## OCIAD2 – OCIA domain containing 2 in Equus caballus

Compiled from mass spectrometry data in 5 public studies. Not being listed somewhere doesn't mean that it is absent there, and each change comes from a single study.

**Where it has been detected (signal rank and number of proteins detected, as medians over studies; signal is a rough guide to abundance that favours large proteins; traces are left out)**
- right ventricle	no. 480 of 4600 (1 study)
- left ventricle	no. 590 of 3600 (2 studies, 390 to 780)
- left atrium	no. 690 of 3100 (3 studies, 520 to 1000)
- right atrium	no. 860 of 3900 (2 studies, 680 to 1000)
- myofibroblasts	no. 1400 of 3200 (1 study)
- articular cartilage	no. 1900 of 3000 (1 study)